Title: Saccharomyces cerevisiae soluble proteome after 30 min at 46 °C compared with 25 °C [1-218 of 437]

Yeast grown at 25 °C was shifted to 46 °C for 30 minutes and compared with unstressed cultures. Only the soluble fraction of centrifuged lysates was measured. Prolonged severe heat drives widespread protein aggregation and phase separation, which moves proteins out of this fraction.

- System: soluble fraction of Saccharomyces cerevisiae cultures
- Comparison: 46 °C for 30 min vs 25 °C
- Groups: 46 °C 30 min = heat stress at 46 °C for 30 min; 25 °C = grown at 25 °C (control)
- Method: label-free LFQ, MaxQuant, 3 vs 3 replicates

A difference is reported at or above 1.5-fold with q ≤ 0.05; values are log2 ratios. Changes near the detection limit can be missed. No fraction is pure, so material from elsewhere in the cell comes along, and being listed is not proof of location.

Of 1888 proteins tested, 84 were higher and 353 lower in “46 °C 30 min” than in “25 °C”.

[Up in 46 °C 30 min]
gene	log2_fold_change	replicates_agreeing
ENB1	+4.6	3/3
ERO1	+2.4	3/3
RMD1	+2.2	3/3
NMA1	+2.2	3/3
YBR053C	+2.0	3/3
GRE3	+1.7	3/3
CRP1	+1.7	3/3
HAT2	+1.6	3/3
HEM12	+1.5	3/3
CCW14	+1.5	3/3
BPL1	+1.5	3/3
VHS2	+1.5	3/3
RTC3	+1.5	3/3
YME1	+1.4	3/3
TOA1	+1.4	3/3
HYR1	+1.3	3/3
VTC3	+1.3	3/3
DCS1	+1.3	3/3
APE1	+1.2	3/3
OXP1	+1.2	3/3
NIC96	+1.2	3/3
RLI1	+1.2	3/3
DLD3	+1.2	3/3
RPL38	+1.2	3/3
ARO9	+1.2	3/3
PDC6	+1.2	3/3
GAD1	+1.1	3/3
GSH2	+1.1	3/3
GLY1	+1.1	3/3
FSH1	+1.1	3/3
APT1	+1.1	3/3
HSP104	+1.1	3/3
SPE2	+1.0	3/3
NPL4	+1.0	3/3
GRX2	+1.0	3/3
LAP2	+1.0	3/3
APE2	+1.0	3/3
SEC4	+1.0	3/3
RPP1A	+1.0	3/3
ADE16	+0.9	3/3
PTC3	+0.9	3/3
WTM1	+0.9	3/3
PGM2	+0.9	3/3
SEC16	+0.9	3/3
SOL2	+0.9	3/3
CWH41	+0.9	3/3
URA5	+0.9	3/3
LYS21	+0.9	3/3
IMD4	+0.9	3/3
PYK2	+0.9	3/3
IMD3	+0.9	3/3
SDS23	+0.9	3/3
TSA1	+0.8	3/3
YFR006W	+0.8	3/3
HRP1	+0.8	3/3
SVF1	+0.8	3/3
YOL057W	+0.8	3/3
HCR1	+0.8	3/3
CUB1	+0.8	3/3
TRR1	+0.8	3/3
BAT1	+0.8	3/3
AAP1	+0.8	3/3
MTD1	+0.8	3/3
DPS1	+0.8	3/3
SAH1	+0.8	3/3
MET6	+0.7	3/3
ADE6	+0.7	3/3
CYS3	+0.7	3/3
URA4	+0.7	3/3
ARO4	+0.7	3/3
ACT1	+0.7	3/3
RPE1	+0.7	3/3

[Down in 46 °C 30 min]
gene	log2_fold_change	replicates_agreeing
YNL108C	-8.5	3/3
RRP5	-8.3	3/3
ECM29	-7.8	2/2
ARI1	-7.4	2/2
ARO1	-7.1	3/3
MAP1	-7.0	3/3
YKL033W-A	-7.0	3/3
GCN20	-7.0	2/2
NEW1	-6.8	3/3
SPT16	-6.7	3/3
DRS1	-5.9	2/2
XRN1	-5.9	3/3
ITC1	-5.8	2/2
HAS1	-5.7	3/3
LSG1	-5.7	3/3
DED1	-5.1	3/3
OLA1	-5.0	3/3
NUG1	-5.0	3/3
TUM1	-5.0	2/2
EFM5	-4.9	3/3
MAE1	-4.9	3/3
KEL3	-4.9	2/2
YGL039W	-4.9	3/3
TPA1	-4.8	3/3
EFM4	-4.8	2/2
ACC1	-4.8	3/3
SLT2	-4.7	3/3
LEU1	-4.7	3/3
RNA1	-4.7	3/3
TSR4	-4.3	2/2
APA1	-4.1	3/3
MCA1	-3.7	3/3
YEF3	-3.7	3/3
CKI1	-3.6	2/2
TOP2	-3.5	3/3
NUM1	-3.5	3/3
SEC18	-3.5	3/3
ISW1	-3.4	3/3
COG8	-3.4	2/2
GCN1	-3.4	3/3
GGA2	-3.4	3/3
BEM2	-3.4	2/2
ARB1	-3.3	3/3
BFR2	-3.3	3/3
PRP43	-3.3	3/3
NOG1	-3.3	3/3
UTP10	-3.3	3/3
EMW1	-3.2	3/3
CAM1	-3.2	3/3
MCM2	-3.2	3/3
GLT1	-3.2	3/3
RSC6	-3.2	3/3
POP8	-3.1	2/2
NCP1	-3.1	3/3
MCM3	-3.1	3/3
MSS116	-3.0	3/3
ECM21	-3.0	3/3
MAS1	-3.0	3/3
YGK1	-3.0	2/2
FAA4	-3.0	3/3
MLP1	-2.9	3/3
DBP9	-2.9	3/3
AVO1	-2.9	3/3
TEF4	-2.9	3/3
CMK2	-2.8	3/3
UTR4	-2.8	2/2
RSP5	-2.7	3/3
SEC53	-2.7	3/3
UBP6	-2.7	3/3
HDA1	-2.7	3/3
MLP2	-2.7	3/3
MRN1	-2.6	3/3
YPK1	-2.6	3/3

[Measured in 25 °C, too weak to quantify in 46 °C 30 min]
gene_name	replicates_detected
BCP1	3/3
NNT1	3/3
PRT1	3/3
HMT1	3/3
PMU1	3/3
ETT1	3/3
HCA4	3/3
KRE33	3/3
NOC3	3/3
GBP2	3/3
RIB1	3/3
CHA1	3/3
ENP2	3/3
CDC73	3/3
FSH3	3/3
MEU1	3/3
RIX7	3/3
RMT2	3/3
NOG2	3/3
RAD51	3/3
PUS4	3/3
MET18	3/3
YLR126C	3/3
YLR460C	3/3
OTU1	3/3
NGL2	3/3
VID27	3/3
HSU1	3/3
CEG1	3/3
NRD1	3/3
YMR130W	3/3
CHD1	3/3
YOR131C	3/3
YPL245W	3/3
YKL069W	3/3
RSC2	3/3
TSR2	3/3
TAE1	3/3
DIM1	3/3
HIS6	3/3
MAK5	3/3
MRP4	3/3
EDC3	3/3
RRP3	3/3
BLM10	3/3
SPE1	3/3
PCT1	3/3
PGA3	3/3
YMR178W	3/3
GCG1	3/3
ZNG1	3/3
CCA1	3/3
PNO1	3/3
RPC34	3/3
SWI3	3/3
VTC2	3/3
DBP7	3/3
HEM4	3/3
PSP1	3/3
SMC1	3/3
DBP6	3/3
RKM1	3/3
IML2	3/3
RKM4	3/3
DCP1	3/3
PPM2	3/3
RPF1	3/3
IOC2	3/3
STE12	3/3
VTC4	3/3
ROK1	3/3
CFD1	3/3
YDR061W	3/3

The largest decreases, often more than 100-fold, hit proteins such as RRP5, ECM29, ARO1, SPT16 and NEW1, along with the helicases DED1, HAS1 and DRS1. These are most likely proteins that have moved into the insoluble fraction rather than been degraded. The increases include the stress-induced aldose reductase GRE3, the peroxiredoxin HYR1, glutathione synthetase GSH2 and the ER oxidoreductase ERO1.